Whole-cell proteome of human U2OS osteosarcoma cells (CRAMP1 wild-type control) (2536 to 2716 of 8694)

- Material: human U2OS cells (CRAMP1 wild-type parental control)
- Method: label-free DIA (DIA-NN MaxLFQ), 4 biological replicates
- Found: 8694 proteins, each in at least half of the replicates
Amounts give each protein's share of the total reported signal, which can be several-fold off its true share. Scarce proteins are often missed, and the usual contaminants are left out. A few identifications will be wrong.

2536. AGFG1 Arf-GAP domain and FG repeat-containing protein 1 [P52594] [51 ppm]
2537. TBC1D15 TBC1 domain family member 15 [Q8TC07] [51 ppm]
2538. ITGA6 Integrin alpha-6 [P23229] [51 ppm]
2539. APOL2 Apolipoprotein L2 [Q9BQE5] [51 ppm]
2540. PRPF6 Pre-mRNA-processing factor 6 [O94906] [51 ppm]
2541. MED24 Mediator of RNA polymerase II transcription subunit 24 [O75448] [51 ppm]
2542. DERA Deoxyribose-phosphate aldolase [Q9Y315] [51 ppm]
2543. KIAA1217 Sickle tail protein homolog [Q5T5P2] [51 ppm]
2544. GSTK1 Glutathione S-transferase kappa 1 [Q9Y2Q3] [51 ppm]
2545. FRG1 Protein FRG1 [Q14331] [51 ppm]
2546. PAAF1 Proteasomal ATPase-associated factor 1 [Q9BRP4] [51 ppm]
2547. TUBGCP4 Gamma-tubulin complex component 4 [Q9UGJ1] [51 ppm]
2548. CBX2 Chromobox protein homolog 2 [Q14781] [51 ppm]
2549. VPS33A Vacuolar protein sorting-associated protein 33A [Q96AX1] [51 ppm]
2550. NAPA Alpha-soluble NSF attachment protein [P54920] [51 ppm]
2551. DDI2 Protein DDI1 homolog 2 [Q5TDH0] [51 ppm]
2552. DCTN3 Dynactin subunit 3 [O75935] [51 ppm]
2553. MTDH Protein LYRIC [Q86UE4] [51 ppm]
2554. MRPS15 Small ribosomal subunit protein uS15m [P82914] [51 ppm]
2555. SUPT6H Transcription elongation factor SPT6 [Q7KZ85] [51 ppm]
2556. TM9SF3 Transmembrane 9 superfamily member 3 [Q9HD45] [51 ppm]
2557. RRAS Ras-related protein R-Ras [P10301] [51 ppm]
2558. ISOC2 Isochorismatase domain-containing protein 2 [Q96AB3] [51 ppm]
2559. RNF181 E3 ubiquitin-protein ligase RNF181 [Q9P0P0] [51 ppm]
2560. SART3 Spliceosome associated factor 3, U4/U6 recycling protein [Q15020] [51 ppm]
2561. CLIC3 Chloride intracellular channel protein 3 [O95833] [51 ppm]
2562. PPOX Protoporphyrinogen oxidase [P50336] [50 ppm]
2563. VPS53 Vacuolar protein sorting-associated protein 53 homolog [Q5VIR6] [50 ppm]
2564. ZFR Zinc finger RNA-binding protein [Q96KR1] [50 ppm]
2565. VANGL1 Vang-like protein 1 [Q8TAA9] [50 ppm]
2566. TP53BP1 TP53-binding protein 1 [Q12888] [50 ppm]
2567. FXN Frataxin, mitochondrial [Q16595] [50 ppm]
2568. DHRS11 Dehydrogenase/reductase SDR family member 11 [Q6UWP2] [50 ppm]
2569. RABIF Guanine nucleotide exchange factor MSS4 [P47224] [50 ppm]
2570. CBL E3 ubiquitin-protein ligase CBL [P22681] [50 ppm]
2571. CPS1 Carbamoyl-phosphate synthase [ammonia], mitochondrial [P31327] [50 ppm]
2572. EIF2B5 Translation initiation factor eIF2B subunit epsilon [Q13144] [50 ppm]
2573. DGAT1 Diacylglycerol O-acyltransferase 1 [O75907] [50 ppm]
2574. LMCD1 LIM and cysteine-rich domains protein 1 [Q9NZU5] [50 ppm]
2575. BRIX1 Ribosome biogenesis protein BRX1 homolog [Q8TDN6] [50 ppm]
2576. REEP6 Receptor expression-enhancing protein 6 [Q96HR9] [50 ppm]
2577. TACO1 Translational activator of cytochrome c oxidase 1 [Q9BSH4] [50 ppm]
2578. SNRPF Small nuclear ribonucleoprotein F [P62306] [50 ppm]
2579. PITPNA Phosphatidylinositol transfer protein alpha isoform [Q00169] [50 ppm]
2580. NUFIP2 FMR1-interacting protein NUFIP2 [Q7Z417] [50 ppm]
2581. APOBEC3F DNA dC->dU-editing enzyme APOBEC-3F [Q8IUX4] [50 ppm]
2582. DHX29 ATP-dependent RNA helicase DHX29 [Q7Z478] [50 ppm]
2583. MAP4K5 Mitogen-activated protein kinase kinase kinase kinase 5 [Q9Y4K4] [50 ppm]
2584. HNRNPUL2 Heterogeneous nuclear ribonucleoprotein U-like protein 2 [Q1KMD3] [50 ppm]
2585. BABAM1 BRISC and BRCA1-A complex member 1 [Q9NWV8] [50 ppm]
2586. SKIC8 Superkiller complex protein 8 [Q9GZS3] [50 ppm]
2587. ATP6V1D V-type proton ATPase subunit D [Q9Y5K8] [50 ppm]
2588. CHAMP1 Chromosome alignment-maintaining phosphoprotein 1 [Q96JM3] [50 ppm]
2589. TMX1 Thioredoxin-related transmembrane protein 1 [Q9H3N1] [50 ppm]
2590. MTPAP Poly(A) RNA polymerase, mitochondrial [Q9NVV4] [50 ppm]
2591. CNOT2 CCR4-NOT transcription complex subunit 2 [Q9NZN8] [50 ppm]
2592. THADA tRNA (32-2'-O)-methyltransferase regulator THADA [Q6YHU6] [50 ppm]
2593. SMAD5 Mothers against decapentaplegic homolog 5 [Q99717] [50 ppm]
2594. NRM Nurim [Q8IXM6] [50 ppm]
2595. MAP3K4 Mitogen-activated protein kinase kinase kinase 4 [Q9Y6R4] [49 ppm]
2596. ASPH Aspartyl/asparaginyl beta-hydroxylase [Q12797] [49 ppm]
2597. MPP1 55 kDa erythrocyte membrane protein [Q00013] [49 ppm]
2598. ARPIN Arpin [Q7Z6K5] [49 ppm]
2599. NFKB1 Nuclear factor NF-kappa-B p105 subunit [P19838] [49 ppm]
2600. STX17 Syntaxin-17 [P56962] [49 ppm]
2601. PIGU GPI-anchor transamidase component PIGU [Q9H490] [49 ppm]
2602. HSDL1 Inactive hydroxysteroid dehydrogenase-like protein 1 [Q3SXM5] [49 ppm]
2603. TBC1D1 TBC1 domain family member 1 [Q86TI0] [49 ppm]
2604. PKLR Pyruvate kinase PKLR [P30613] [49 ppm]
2605. NFYC Nuclear transcription factor Y subunit gamma [Q13952] [49 ppm]
2606. SYNRG Synergin gamma [Q9UMZ2] [49 ppm]
2607. FDFT1 Squalene synthase [P37268] [49 ppm]
2608. NOA1 Nitric oxide-associated protein 1 [Q8NC60] [49 ppm]
2609. SRA1 Steroid receptor RNA activator 1 [Q9HD15] [49 ppm]
2610. TRMT10C tRNA methyltransferase 10 homolog C [Q7L0Y3] [49 ppm]
2611. PPIL3 Peptidyl-prolyl cis-trans isomerase-like 3 [Q9H2H8] [49 ppm]
2612. NECAP2 Adaptin ear-binding coat-associated protein 2 [Q9NVZ3] [49 ppm]
2613. TOM1 Target of Myb1 membrane trafficking protein [O60784] [49 ppm]
2614. SUPT5H Transcription elongation factor SPT5 [O00267] [49 ppm]
2615. PALS2 Protein PALS2 [Q9NZW5] [49 ppm]
2616. VPS45 Vacuolar protein sorting-associated protein 45 [Q9NRW7] [49 ppm]
2617. MYCBP c-Myc-binding protein [Q99417] [49 ppm]
2618. ANAPC1 Anaphase-promoting complex subunit 1 [Q9H1A4] [49 ppm]
2619. ATP5MK ATP synthase F(0) complex subunit k, mitochondrial [Q96IX5] [49 ppm]
2620. PTDSS1 Phosphatidylserine synthase 1 [P48651] [49 ppm]
2621. ITGA2 Integrin alpha-2 [P17301] [49 ppm]
2622. GATAD2B Transcriptional repressor p66-beta [Q8WXI9] [49 ppm]
2623. CDIPT CDP-diacylglycerol--inositol 3-phosphatidyltransferase [O14735] [49 ppm]
2624. DNAJC17 DnaJ homolog subfamily C member 17 [Q9NVM6] [49 ppm]
2625. P3H4 Endoplasmic reticulum protein SC65 [Q92791] [49 ppm]
2626. EHHADH Peroxisomal bifunctional enzyme [Q08426] [49 ppm]
2627. OXA1L Mitochondrial inner membrane protein OXA1L [Q15070] [49 ppm]
2628. SCD Stearoyl-CoA desaturase [O00767] [49 ppm]
2629. NELFA Negative elongation factor A [Q9H3P2] [48 ppm]
2630. NUP37 Nucleoporin Nup37 [Q8NFH4] [48 ppm]
2631. MCUR1 Mitochondrial calcium uniporter regulator 1 [Q96AQ8] [48 ppm]
2632. HSPA12A Heat shock 70 kDa protein 12A [O43301] [48 ppm]
2633. ARAF Serine/threonine-protein kinase A-Raf [P10398] [48 ppm]
2634. NFIB Nuclear factor 1 B-type [O00712] [48 ppm]
2635. DBT Lipoamide acyltransferase component of branched-chain alpha-keto acid dehydrogenase complex, mitochondrial [P11182] [48 ppm]
2636. C8orf82 UPF0598 protein C8orf82 [Q6P1X6] [48 ppm]
2637. FAM83D Protein FAM83D [Q9H4H8] [48 ppm]
2638. SLC43A3 Equilibrative nucleobase transporter 1 [Q8NBI5] [48 ppm]
2639. GSTM3 Glutathione S-transferase Mu 3 [P21266] [48 ppm]
2640. MTOR Serine/threonine-protein kinase mTOR [P42345] [48 ppm]
2641. RRAGB/RRAGA Ras-related GTP-binding protein B [Q5VZM2] [48 ppm]
2642. NUP58 Nucleoporin p58/p45 [Q9BVL2] [48 ppm]
2643. MRPL49 Large ribosomal subunit protein mL49 [Q13405] [48 ppm]
2644. ANKZF1 tRNA endonuclease ANKZF1 [Q9H8Y5] [48 ppm]
2645. TIA1 Cytotoxic granule associated RNA binding protein TIA1 [P31483] [48 ppm]
2646. MBOAT7 Membrane-bound acylglycerophosphatidylinositol O-acyltransferase MBOAT7 [Q96N66] [48 ppm]
2647. DHRS4 Dehydrogenase/reductase SDR family member 4 [Q9BTZ2] [48 ppm]
2648. UCHL3 Ubiquitin carboxyl-terminal hydrolase isozyme L3 [P15374] [48 ppm]
2649. RBM17 Splicing factor 45 [Q96I25] [48 ppm]
2650. FHOD1 FH1/FH2 domain-containing protein 1 [Q9Y613] [48 ppm]
2651. CRIPT Cysteine-rich PDZ-binding protein [Q9P021] [48 ppm]
2652. RNASEH2C Ribonuclease H2 subunit C [Q8TDP1] [48 ppm]
2653. TST Thiosulfate sulfurtransferase [Q16762] [48 ppm]
2654. WDR6 tRNA (34-2'-O)-methyltransferase regulator WDR6 [Q9NNW5] [48 ppm]
2655. TRNT1 CCA tRNA nucleotidyltransferase 1, mitochondrial [Q96Q11] [48 ppm]
2656. SMAD4 Mothers against decapentaplegic homolog 4 [Q13485] [48 ppm]
2657. TRIM33 E3 ubiquitin-protein ligase TRIM33 [Q9UPN9] [48 ppm]
2658. DCUN1D1 DCN1-like protein 1 [Q96GG9] [48 ppm]
2659. EP300 Histone acetyltransferase p300 [Q09472] [48 ppm]
2660. MRPS18B Small ribosomal subunit protein mS40 [Q9Y676] [48 ppm]
2661. EPS15 Epidermal growth factor receptor substrate 15 [P42566] [48 ppm]
2662. NEK9 Serine/threonine-protein kinase Nek9 [Q8TD19] [48 ppm]
2663. ALDH16A1 Aldehyde dehydrogenase family 16 member A1 [Q8IZ83] [47 ppm]
2664. SFXN2 Sideroflexin-2 [Q96NB2] [47 ppm]
2665. RSBN1 Lysine-specific demethylase 9 [Q5VWQ0] [47 ppm]
2666. STK4 Serine/threonine-protein kinase 4 [Q13043] [47 ppm]
2667. PTPA Serine/threonine-protein phosphatase 2A activator [Q15257] [47 ppm]
2668. TMEM256 Transmembrane protein 256 [Q8N2U0] [47 ppm]
2669. DOK1 Docking protein 1 [Q99704] [47 ppm]
2670. AMIGO2 Amphoterin-induced protein 2 [Q86SJ2] [47 ppm]
2671. CA13 Carbonic anhydrase 13 [Q8N1Q1] [47 ppm]
2672. TRIM47 E3 ubiquitin-protein ligase TRIM47 [Q96LD4] [47 ppm]
2673. IRAK1 Interleukin-1 receptor-associated kinase 1 [P51617] [47 ppm]
2674. TRAF3IP1 TRAF3-interacting protein 1 [Q8TDR0] [47 ppm]
2675. LGALSL Galectin-related protein [Q3ZCW2] [47 ppm]
2676. IFIT5 Interferon-induced protein with tetratricopeptide repeats 5 [Q13325] [47 ppm]
2677. TRAPPC5 Trafficking protein particle complex subunit 5 [Q8IUR0] [47 ppm]
2678. TMED4 Transmembrane emp24 domain-containing protein 4 [Q7Z7H5] [47 ppm]
2679. FN3KRP Ketosamine-3-kinase [Q9HA64] [47 ppm]
2680. DDX56 Probable ATP-dependent RNA helicase DDX56 [Q9NY93] [47 ppm]
2681. NUDT16L1 Tudor-interacting repair regulator protein [Q9BRJ7] [47 ppm]
2682. ATP6V1F V-type proton ATPase subunit F [Q16864] [47 ppm]
2683. ALDH3A2 Aldehyde dehydrogenase family 3 member A2 [P51648] [47 ppm]
2684. LNPEP Leucyl-cystinyl aminopeptidase [Q9UIQ6] [47 ppm]
2685. COMMD3 COMM domain-containing protein 3 [Q9UBI1] [47 ppm]
2686. SOAT1 Sterol O-acyltransferase 1 [P35610] [47 ppm]
2687. SEL1L Protein sel-1 homolog 1 [Q9UBV2] [47 ppm]
2688. HACL1 2-hydroxyacyl-CoA lyase 1 [Q9UJ83] [47 ppm]
2689. SAMM50 Sorting and assembly machinery component 50 homolog [Q9Y512] [47 ppm]
2690. THOC3 THO complex subunit 3 [Q96J01] [47 ppm]
2691. ERGIC1 Endoplasmic reticulum-Golgi intermediate compartment protein 1 [Q969X5] [47 ppm]
2692. METTL1 tRNA (guanine-N(7)-)-methyltransferase [Q9UBP6] [47 ppm]
2693. ERGIC2 Endoplasmic reticulum-Golgi intermediate compartment protein 2 [Q96RQ1] [47 ppm]
2694. CUL4A Cullin-4A [Q13619] [47 ppm]
2695. COA3 Cytochrome c oxidase assembly factor 3 homolog, mitochondrial [Q9Y2R0] [47 ppm]
2696. TM9SF2 Transmembrane 9 superfamily member 2 [Q99805] [47 ppm]
2697. LCMT1 Leucine carboxyl methyltransferase 1 [Q9UIC8] [47 ppm]
2698. BIN1 Myc box-dependent-interacting protein 1 [O00499] [47 ppm]
2699. SAR1B Small COPII coat GTPase SAR1B [Q9Y6B6] [46 ppm]
2700. PDS5B Sister chromatid cohesion protein PDS5 homolog B [Q9NTI5] [46 ppm]
2701. COPZ2 Coatomer subunit zeta-2 [Q9P299] [46 ppm]
2702. PLS1 Plastin-1 [Q14651] [46 ppm]
2703. MED20 Mediator of RNA polymerase II transcription subunit 20 [Q9H944] [46 ppm]
2704. HDGFL2 Hepatoma-derived growth factor-related protein 2 [Q7Z4V5] [46 ppm]
2705. DCAF1 DDB1- and CUL4-associated factor 1 [Q9Y4B6] [46 ppm]
2706. RO60 RNA-binding protein RO60 [P10155] [46 ppm]
2707. PPT1 Palmitoyl-protein thioesterase 1 [P50897] [46 ppm]
2708. FKBP15 FK506-binding protein 15 [Q5T1M5] [46 ppm]
2709. EXOC6 Exocyst complex component 6 [Q8TAG9] [46 ppm]
2710. SRP54 Signal recognition particle subunit SRP54 [P61011] [46 ppm]
2711. CNOT7 CCR4-NOT transcription complex subunit 7 [Q9UIV1] [46 ppm]
2712. FBXO30 F-box only protein 30 [Q8TB52] [46 ppm]
2713. TBCB Tubulin-folding cofactor B [Q99426] [46 ppm]
2714. TRIM11 E3 ubiquitin-protein ligase TRIM11 [Q96F44] [46 ppm]
2715. PYM1 Partner of Y14 and mago [Q9BRP8] [46 ppm]
2716. TRMT1 tRNA (guanine(26)-N(2))-dimethyltransferase [Q9NXH9] [46 ppm]